Integrator complex subunit 3 (IntS3) in Drosophila melanogaster

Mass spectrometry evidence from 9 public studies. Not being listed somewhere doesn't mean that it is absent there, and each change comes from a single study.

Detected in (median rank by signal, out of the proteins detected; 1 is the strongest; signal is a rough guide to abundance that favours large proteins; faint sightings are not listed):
* S2R+ cells | no. 1300 of 4200 (1 study)
* prepupa | no. 3100 of 6900 (1 study)
* larva | no. 2600 of 5000 (1 study)

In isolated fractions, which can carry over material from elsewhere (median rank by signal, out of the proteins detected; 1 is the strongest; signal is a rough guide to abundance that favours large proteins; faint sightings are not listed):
* embryo, nucleus | no. 470 of 3600 (1 study)
* embryo, nuclear matrix | no. 320 of 1300 (1 study)

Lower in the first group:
* dissected guts of adult female Drosophila melanogaster; P. entomophila infection (16 h) vs uninfected: 1.7x (n=5)
* whole third instar Drosophila melanogaster larvae; heterozygous dilp1 mutation vs mtDNA mutator alone: 1.7x (n=4)

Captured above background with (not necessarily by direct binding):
* anti-protein A pull-downs from cryo-milled Drosophila melanogaster embryos; NTAP-Ph pull-down vs mock pull-down: 3.9x (n=3)
* anti-FLAG pull-downs from nuclear extracts of Drosophila S2 cells; FLAG-dIntS13 wild-type pull-down vs naive cells pull-down: 10x (n=3)
* streptavidin pull-downs from testes lysates of Drosophila expressing GFP nanobody-TurboID; Cmb:GFP with GFP nanobody-TurboID vs flies without Cmb:GFP: 2.3x (n=3)